## DDX47 DEAD-box helicase 47, Chlorocebus sabaeus [A0A0D9R892]

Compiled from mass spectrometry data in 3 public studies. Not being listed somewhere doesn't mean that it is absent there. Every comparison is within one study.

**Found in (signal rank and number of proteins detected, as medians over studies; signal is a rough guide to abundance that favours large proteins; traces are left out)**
COS-7 cells [#870 of 7900 (1 study)]
Vero E6 cells (Chlorocebus sabaeus with Severe acute respiratory syndrome coronavirus 2) [#1900 of 5200 (2 studies, 1700 to 2100)]
Vero E6 cells [#2100 of 5100 (2 studies, 2000 to 2100)]